Title: Rattus norvegicus Bnip3 BCL2 interacting protein 3 [Q9ET45]

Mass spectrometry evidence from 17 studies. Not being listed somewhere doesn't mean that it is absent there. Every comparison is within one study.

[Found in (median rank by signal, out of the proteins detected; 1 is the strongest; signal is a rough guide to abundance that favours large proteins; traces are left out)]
spinal cord [no. 2500 of 7100 (1 study)]
left ventricle [no. 2200 of 5400 (1 study)]
heart [no. 2200 of 4600 (5 studies, 1000 to 2600)]
heart left ventricle [no. 1800 of 3300 (1 study)]
INS-1E cells [no. 3200 of 10000 (1 study)]
kidney tubules [no. 2600 of 5900 (1 study)]
right ventricle [no. 2600 of 5300 (1 study)]
right atrium [no. 3200 of 5700 (1 study)]
nucleus accumbens [no. 3000 of 4600 (1 study)]
cultured neuronal cells [no. 3600 of 6300 (1 study)]
left atrium [no. 3400 of 5600 (1 study)]
medial prefrontal cortex [no. 3100 of 4500 (1 study)]
hippocampus [no. 4300 of 8500 (2 studies, 4000 to 4600)]

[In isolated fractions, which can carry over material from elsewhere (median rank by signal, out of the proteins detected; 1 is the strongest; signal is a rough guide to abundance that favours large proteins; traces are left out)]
INS-1E cells, membranes [no. 1500 of 9300 (1 study)]
INS-1E cells, nucleus [no. 1600 of 9300 (1 study)]

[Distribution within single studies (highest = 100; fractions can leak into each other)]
fractions of INS-1E cells: nucleus 100, membranes 96, whole 31

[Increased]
3 days of differentiation vs undifferentiated myoblasts [membrane-enriched fraction of rat L6 myoblast cell line differentiated into myotubes]: 2.3x (n=3)
7-day myotubes vs undifferentiated myoblasts [membrane-enriched fraction of rat L6 myoblast cell line differentiated into myotubes]: 3.1x (n=3)
iE-DAP (24 h) vs untreated [rat alveolar macrophage NR8383 cells]: 1.9x (n=4)

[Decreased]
doxorubicin vs saline [hearts of young Sprague-Dawley rats, males and females pooled]: 1.9x (n=6)

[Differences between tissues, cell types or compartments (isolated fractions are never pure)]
membrane fraction vs total lysate [Rattus norvegicus INS-1E cells]: 2.2x higher (n=3)
nucleus vs total lysate [Rattus norvegicus INS-1E cells]: 3x higher (n=3)
tubules vs glomeruli, after ex vivo perifusion [Rattus norvegicus]: 7.8x higher (n=3)
left atrium vs left ventricle [heart tissue of rats]: 2.8x lower (n=3)

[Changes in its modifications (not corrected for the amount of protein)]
S79 phosphorylation (Q9ET45): hyperosmotic stress vs untreated [differentiated rat L6 myotubes]: 4.5x lower (n=3)
S88 phosphorylation (Q9ET45): hyperosmotic stress vs untreated [differentiated rat L6 myotubes]: 1.8x higher (n=3)
T77 phosphorylation (Q9ET45): hyperosmotic stress vs untreated [differentiated rat L6 myotubes]: 4.5x lower (n=3)